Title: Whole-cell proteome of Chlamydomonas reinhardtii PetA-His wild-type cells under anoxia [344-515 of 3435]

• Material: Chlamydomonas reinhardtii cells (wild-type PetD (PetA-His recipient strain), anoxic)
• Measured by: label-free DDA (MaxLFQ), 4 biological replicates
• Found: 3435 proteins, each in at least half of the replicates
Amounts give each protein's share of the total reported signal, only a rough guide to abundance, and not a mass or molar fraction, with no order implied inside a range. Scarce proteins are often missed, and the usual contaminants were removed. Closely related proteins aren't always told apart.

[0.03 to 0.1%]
CHLREDRAFT_126059 (Small ribosomal subunit protein uS2); CHLRE_01g000900v5 (CPLD20 Conserved in the Plant Lineage and Diatoms); CHLRE_01g005150v5 (SGA1 Serine glyoxylate aminotransferase); CHLRE_01g019250v5 (GME GDP-D-mannose 3',5'-epimerase aka SNE1 aka Cre01.g019250_4532.1); CHLRE_01g020350v5 (SDH3 Succinate dehydrogenase subunit b560 aka Cre01.g020350_4532.1); CHLRE_01g029750v5 (DAAK1 ODA5-Associated Adenylate Kinase); CHLRE_01g030850v5 (POA4 20S proteasome alpha subunit D aka Cre01.g030850_4532.1); CHLRE_01g032650v5 (TAL1 Transaldolase aka Cre01.g032650_4532.1 aka Cre01.g032650_4532.2); CHLRE_01g042200v5 (__unknown protein__ aka PBAS1 aka Cre01.g042200_4532.2); CHLRE_01g044800v5 (PFL1 Pyruvate-formate lyase); CHLRE_01g050550v5 (__unknown protein__ aka Cre01.g050550_4532.1); CHLRE_01g052100v5 (PRPL18 Chloroplast ribosomal protein L18 aka Cre01.g052100_4532.1); CHLRE_01g054850v5 (__unknown protein__ aka Cre01.g054850_4532.1); CHLRE_01g055408v5 (__unknown protein__ aka ACS2 aka Cre01.g055408_4532.1); CHLRE_01g061077v5 (Uncharacterized protein); CHLRE_02g077850v5 (FAP212 Flagellar Associated Protein 212); CHLRE_02g080700v5 (BIP1 Endoplasmic reticulum associated Hsp70 protein aka Cre02.g080700_4532.1); CHLRE_02g084000v5 (__unknown protein__ aka Cre02.g084000_4532.1); CHLRE_02g088850v5 (RFS2 Riboflavin synthase aka Cre02.g088850_4532.1); CHLRE_02g092900v5 (GUA1 GMP synthetase aka Cre02.g092900_4532.1); CHLRE_02g097900v5 (AST3 Aspartate aminotransferase aka Cre02.g097900_4532.1); CHLRE_02g099850v5 (PDC2 Pyruvate dehydrogenase, E1 component, alpha subunit); CHLRE_02g101400v5 (CHC1 Clathrin Heavy Chain aka Cre02.g101400_4532.1); CHLRE_02g107150v5 (__unknown protein__); CHLRE_02g108850v5 (PRPL17 Chloroplast ribosomal protein L17 aka Cre02.g108850_4532.1).
CHLRE_02g116500v5 (Serine carboxypeptidase aka Cre02.g116500_4532.1); CHLRE_02g118850v5 (__unknown protein__ aka Cre02.g118850_4532.1); CHLRE_02g141400v5 (PCK1 Phosphoenolpyruvate carboxykinase aka Cre02.g141400_4532.1); CHLRE_02g142206v5 (__unknown protein__ aka Cre02.g142206_4532.2); CHLRE_02g142351v5 (__unknown protein__); CHLRE_03g144627v5 (CGS1 Cystathionine gamma-synthase aka Cre03.g144627_4532.1 aka Cre03.g144627_4532.2); CHLRE_03g146247v5 (NUOS4 NADH:ubiquinone oxidoreductase 18 kDa subunit); CHLRE_03g152150v5 (__unknown protein__ aka Cre03.g152150_4532.2); CHLRE_03g156950v5 (QCR8 Ubiquinol:cytochrome c oxidoreductase 9 kDa subunit aka Cre03.g156950_4532.1); CHLRE_03g166050v5 (SBD1 Selenium binding protein aka Cre03.g166050_4532.1); CHLRE_03g169400v5 (UXS1 UDP-glucuronic acid decarboxylase for UDP-Xylose synthesis aka Cre03.g169400_4532.1); CHLRE_03g175400v5 (PGI1 Phosphoglucose isomerase aka Cre03.g175400_4532.1); CHLRE_03g179800v5 (LCI24 Low-CO2-inducible membrane protein aka Cre03.g179800_4532.1); CHLRE_03g198850v5 (TL19 Thylakoid llumen protein aka Cre03.g198850_4532.1); CHLRE_03g199535v5 (low molecular mass early light-induced protein); CHLRE_03g199900v5 (EIF4E Eukaryotic translation initiation factor 4E aka Cre03.g199900_4532.1); CHLRE_03g203450v5 (RPS21 Cytosolic 80S ribosomal protein S21 aka Cre03.g203450_4532.1); CHLRE_04g211800v5 (RPL23 Cytosolic 80S ribosomal protein L23 aka Cre04.g211800_4532.1); CHLRE_04g214500v5 (IDH3 Isocitrate dehydrogenase, NADP-dependent); CHLRE_04g226850v5 (ASP1 Pepsin-type aspartyl protease); CHLRE_05g232150v5 (GDH2 Glutamate dehydrogenase aka Cre05.g232150_4532.1); CHLRE_05g233900v5 (APX4 Ascorbate peroxidase aka Cre05.g233900_4532.1); CHLRE_05g233950v5 (CGL129 Conserved in the Green Lineage); CHLRE_05g237700v5 (NOP10 Nucleolar protein, Structural Component of H/ACA snoRNPs aka Cre05.g237700_4532.1); CHLRE_05g242400v5 (PGR5 Proton-gradient related aka Cre05.g242400_4532.1).
CHLRE_05g245900v5 (BCA2 Branched-chain amino acid aminotransferase); CHLRE_06g254400v5 (FUM1 Fumarate hydratase); CHLRE_06g257150v5 (RPL37A Cytosolic 80S ribosomal protein L37a); CHLRE_06g257450v5 (ATPVL1 Vacuolar ATP synthase subunit C proteolipid aka Cre06.g257450_4532.8 aka Cre06.g257450_4532.6 aka Cre06.g257450_4532.2); CHLRE_06g258700v5 (PYC1 Pyruvate carboxylase 1 aka Cre06.g258700_4532.2 aka Cre06.g258700_4532.3); CHLRE_06g258733v5 (LEU2 Isopropylmalate synthase); CHLRE_06g264300v5 (PRPS15 Chloroplast ribosomal protein S15 aka Cre06.g264300_4532.1); CHLRE_06g272050v5 (PGM1 Phosphoglycerate mutase, 2,3-bisphosphoglycerate-independent aka GPM1 aka Cre06.g272050_4532.2); CHLRE_06g272850v5 (PRPL10 Chloroplast ribosomal protein L1 aka MRPL10 aka Cre06.g272850_4532.1); CHLRE_06g278195v5 (__unknown protein__ aka Cre06.g278195_4532.1); CHLRE_06g278210v5 (PGM1 Phosphoglucomutase 1); CHLRE_06g284900v5 (CYN20-1 Cyclophilin); CHLRE_06g293950v5 (SHMT2 Serine hydroxymethyltransferase aka Cre06.g293950_4532.1); CHLRE_06g298350v5 (FAP224 Flagellar Associated Protein 224 aka Cre06.g298350_4532.1); CHLRE_06g299000v5 (PRPL21 Chloroplast ribosomal protein L21 aka Cre06.g299000_4532.1); CHLRE_07g316000v5 (Similar to Nuclear Transport Factor 2 aka Cre07.g316000_4532.1); CHLRE_07g318450v5 (SEC61B SEC61-beta subunit of ER-translocon aka Cre07.g318450_4532.1); CHLRE_07g325400v5 (LEU3 Isopropylmalate dehydrogenase aka Cre07.g325400_4532.1); CHLRE_07g325734v5 (FAP340 Flagellar Associated Protein 340); CHLRE_07g325736v5 (__unknown protein__ aka Cre07.g325736_4532.1); CHLRE_07g341550v5 (Similar to HSP20-like Chaperones aka CCPP23 aka Cre07.g341550_4532.1); CHLRE_07g344550v5 (__unknown protein__ aka Cre07.g344550_4532.1); CHLRE_07g349200v5 (__unknown protein__ aka Cre07.g349200_4532.1); CHLRE_07g352850v5 (PRPL32 Chloroplast ribosomal protein L32 aka Cre07.g352850_4532.1); CHLRE_08g365400v5 (PRPL31 Chloroplast ribosomal protein L31 aka Cre08.g365400_4532.1).
CHLRE_08g365692v5 (SIR2 Ferredoxin-sulfite reductase); CHLRE_09g388726v5 (__unknown protein__); CHLRE_09g390615v5 (FAP12 Lipase Domain Flagellar Associated Protein 12 aka LIP1 aka Cre09.g390615_4532.1); CHLRE_09g392350v5 (CGLD37 glycine-rich RNA-binding protein aka Cre09.g392350_4532.1); CHLRE_09g394450v5 (Ran-binding protein 1 aka Cre09.g394450_4532.1); CHLRE_09g401900v5 (__unknown protein__ aka Cre09.g401900_4532.1); CHLRE_09g408200v5 (SRS4 Serine/arginine-rich pre-mRNA splicing factor aka Cre09.g408200_4532.1); CHLRE_09g411900v5 (SHMT3 Serine hydroxymethyltransferase aka Cre09.g411900_4532.1); CHLRE_09g415950v5 (PRPL6 Chloroplast ribosomal protein L6 aka MRPL6 aka Cre09.g415950_4532.1); CHLRE_10g423650v5 (PRPL11 Chloroplast ribosomal protein L11 aka Cre10.g423650_4532.1 aka Cre10.g423650_4532.2); CHLRE_10g430501v5 (__unknown protein__ aka Cre10.g430501_4532.1); CHLRE_10g440450v5 (PSB28 Photosystem II associated subunit 28 aka Cre10.g440450_4532.1); CHLRE_10g441400v5 (NOP58 Nucleolar protein, Component of C/D snoRNPs aka Cre10.g441400_4532.1); CHLRE_10g452450v5 (TIC110 110 kDa translocon at the inner membrane of chloroplasts aka Cre10.g452450_4532.1); CHLRE_10g454734v5 (__unknown protein__); CHLRE_10g456100v5 (AGG3 Aggregation 3 aka Cre10.g456100_4532.2); CHLRE_10g458550v5 (__unknown protein__ aka STIC2 aka Cre10.g458550_4532.1); CHLRE_11g467535v5 (MCP26 Mitochondrial substrate carrier protein aka Cre11.g467535_4532.1); CHLRE_11g467707v5 (ATP16 Mitochondrial F1F0 ATP synthase, delta subunit); CHLRE_11g468750v5 (CPLD48 Conserved in the Plant Lineage and Diatoms aka Cre11.g468750_4532.1); CHLRE_11g468950v5 (QCR9 Ubiquinol:cytochrome c oxidoreductase 7 kDa subunit aka Cre11.g468950_4532.1); CHLRE_11g479500v5 (PRPL4 Chloroplast ribosomal protein L4 aka Cre11.g479500_4532.1); CHLRE_11g481126v5 (__unknown protein__); CHLRE_12g484000v5 (BCX1 Acetyl-CoA carboxylase beta-carboxyltransferase subunit); CHLRE_12g485800v5 (AAA+ ATPase domain-containing protein).
CHLRE_12g486100v5 (CLPP5 active subunit of the chloroplast ClpP complex aka Cre12.g486100_4532.1 aka Cre12.g486100_4532.4); CHLRE_12g489153v5 (RPL31 Cytosolic 80S ribosomal protein L31); CHLRE_12g490000v5 (EIF2A Eukaryotic translation initiation factor 2 subunit 1, eIF2-alpha subunit aka Cre12.g490000_4532.1); CHLRE_12g490350v5 (HDS1 1-hydroxy-2-methyl-2-(E)-butenyl 4-diphosphate synthase aka Cre12.g490350_4532.1 aka Cre12.g490350_4532.2); CHLRE_12g495850v5 (HBD1 3-hydroxybutyrate dehydrogenase aka Cre12.g495850_4532.1); CHLRE_12g504200v5 (RPS23 Cytosolic 80S ribosomal protein S23 aka Cre12.g504200_4532.1); CHLRE_12g509050v5 (PSBP3 PsbP-like protein of thylakoid lumen aka Cre12.g509050_4532.1); CHLRE_12g512300v5 (__unknown protein__ aka Cre12.g512300_4532.1); CHLRE_12g514050v5 (GSF1 Ferredoxin-dependent glutamate synthase aka Cre12.g514050_4532.1); CHLRE_12g519100v5 (ACC1 Acetyl-CoA carboxylase aka Cre12.g519100_4532.1); CHLRE_12g525200v5 (NOP56 Nucleolar protein, Component of C/D snoRNPs aka Cre12.g525200_4532.1); CHLRE_12g529950v5 (EIF4G1 Eukaryotic translation initiation factor 4, gamma subunit); CHLRE_12g533351v5 (CLPB5 ClpB chaperone, Hsp100 family aka Cre12.g533351_4532.1); CHLRE_12g534450v5 (CGL86 forkhead-associated domain-containing protein aka Cre12.g534450_4532.1); CHLRE_12g537200v5 (OGD1 2-oxoglutarate dehydrogenase, E1 subunit aka Cre12.g537200_4532.1); CHLRE_13g566650v5 (__unknown protein__ aka LCS2 aka Cre13.g566650_4532.1); CHLRE_13g567450v5 (HON1 Histone H1 aka Cre13.g567450_4532.1); CHLRE_13g573400v5 (__unknown protein__ aka Cre13.g573400_4532.1); CHLRE_13g583550v5 (VIPP1 Vesicle inducing protein in plastids 1 aka Cre13.g583550_4532.1); CHLRE_14g617900v5 (RPL35 Cytosolic 80S ribosomal protein L35); CHLRE_14g621650v5 (MCT1 Malonyl-CoA:acyl-carrier-protein transacylase); CHLRE_14g631900v5 (Similar to Putative Serine Protease aka Cre14.g631900_4532.1 aka Cre14.g631900_4532.2); CHLRE_15g643550v5 (PDX1 Pyridoxin biosynthesis protein aka Cre15.g643550_4532.8 aka Cre15.g643550_4532.2 aka Cre15.g643550_4532.4 aka Cre15.g643550_4532.5); CHLRE_16g652550v5 (PRPL24 Chloroplast ribosomal protein L24 aka Cre16.g652550_4532.1); CHLRE_16g659950v5 (PRPS5 Chloroplast Ribosomal Protein S5 aka Cre16.g659950_4532.1).
CHLRE_16g661850v5 (__unknown protein__); CHLRE_16g663900v5 (PBGD1 Porphobilinogen deaminase aka Cre16.g663900_4532.1); CHLRE_16g665250v5 (APE1 acclimation of photosynthesis to environment aka Cre16.g665250_4532.1); CHLRE_16g669650v5 (__unknown protein__ aka Cre16.g669650_4532.1); CHLRE_16g677026v5 (PDH1 Pyruvate dehydrogenase E1 beta subunit aka Cre16.g677026_4532.1); CHLRE_16g677450v5 (__unknown protein__ aka Cre16.g677450_4532.1); CHLRE_16g680000v5 (ATP5 Mitochondrial ATP synthase subunit 5, OSCP subunit aka Cre16.g680000_4532.1); CHLRE_16g685550v5 (OASTL4 O-acetylserine (Thiol)-lyase/cysteine synthase or Cysteine Synthase aka Cre16.g685550_4532.1); CHLRE_16g691000v5 (EFP1 Organellar elongation factor P); CHLRE_16g695100v5 (__unknown protein__ aka Cre16.g695100_4532.1); CHLRE_17g703700v5 (SCLB1 Succinate-CoA ligase beta chain aka Cre17.g703700_4532.1); CHLRE_17g706600v5 (__unknown protein__ aka Cre17.g706600_4532.1); CHLRE_17g715250v5 (BCC1 Acetyl-CoA biotin carboxyl carrier); CHLRE_17g717850v5 (PHC8 Pherophorin-chlamydomonas homolog 8); CHLRE_17g717900v5 (PHC1 Pherophorin-chlamydomonas homolog 1); CHLRE_17g723650v5 (ATO1 Acetyl-CoA acyltransferase aka KAT1 aka Cre17.g723650_4532.2); CHLRE_17g726750v5 (SHKA1 3-deoxy-D-arabino-heptulosonate 7-phosphate synthetase aka DHAPS1 aka Cre17.g726750_4532.1 aka Cre17.g726750_4532.3); CHLRE_17g729150v5 (__unknown protein__ aka Cre17.g729150_4532.1); CHLRE_17g734450v5 (PRPL19 Chloroplast ribosomal protein L19 aka Cre17.g734450_4532.1); CHLRE_17g741850v5 (HNR1 Heterogeneous nuclear ribonucleoprotein aka Cre17.g741850_4532.1); CHLRE_17g743897v5 (PRX7 Peroxiredoxin aka Cre17.g743897_4532.1); CHLRE_17g746997v5 (ADH1 Dual function alcohol/acetaldehyde dehydrogenase aka Cre17.g746997_4532.1 aka Cre17.g746997_4532.4 aka Cre17.g746997_4532.3 aka Cre17.g746997_4532.2); CHLRE_18g749447v5 (AHD1 Bifunctional aspartate kinase/homoserine dehydrogenase aka Cre18.g749447_4532.1 aka Cre18.g749447.t2.1); Cre01.g051900.t1.2 (RIP1 Rieske iron-sulfur protein of mitochondrial ubiquinol-cytochrome c reductase aka Cre01.g051900_4532.1); Cre02.g073550.t1.2 (Nucleosome assembly protein aka Cre02.g073550_4532.1).
Cre02.g113400.t1.2 (Parkin Co-Regulated Gene Protein aka PACRG1 aka Cre02.g113400_4532.1); Cre03.g188250.t1.2 (STA6 ADP-glucose pyrophosphorylase small subunit); Cre06.g272900.t1.2 (AOF3 Flavin-containing amine oxidase aka Cre06.g272900_4532.1); Cre06.g307500.t1.1 (LCIC Low-CO2 inducible protein C aka LCIC1 aka Cre06.g307500_4532.1 aka Cre06.g307500_4532.3); Cre06.g309100.t1.2 (CPN60C Chaperonin 60C aka Cre06.g309100_4532.1); Cre09.g387800.t1.2 (FER1 Pre-apoferritin aka Cre09.g387800_4532.1); Cre09.g394750.t1.2 (PRPS1 Chloroplast Ribosomal Protein S1 aka Cre09.g394750_4532.1 aka Cre09.g394750_4532.2); Cre13.g605150.t1.2 (MSD2 Mn superoxide dismutase aka Cre13.g605150_4532.2); Cre16.g664550.t1.2 (SHMT1 Serine hydroxymethyltransferase aka Cre16.g664550_4532.1); CreCp.g802273_4532.1 (rpl23 50S ribosomal protein L23); CreCp.g802275_4532.1 (rps19 30S ribosomal protein S19); CreCp.g802278_4532.1 (rpl5 50S ribosomal protein L5); CreCp.g802280_4532.1 (psaA_exon1 photosystem I P700 apoprotein A1 transpliced exon 1 of 3); CreCp.g802283_4532.1 (rps4 30S ribosomal protein S4); CreCp.g802288_4532.1 (rps7 30S ribosomal protein S7); CreCp.g802299_4532.1 (rps2 30S ribosomal protein S2); CreCp.g802300_4532.1 (rps18 30S ribosomal protein S18); FAP (Fatty acid photodecarboxylase, chloroplastic); GSA (Glutamate-1-semialdehyde 2,1-aminomutase, chloroplastic); petM (Cytochrome b6-f complex subunit 7, chloroplastic); PHOT (Phototropin); SODA (Superoxide dismutase [Mn], mitochondrial).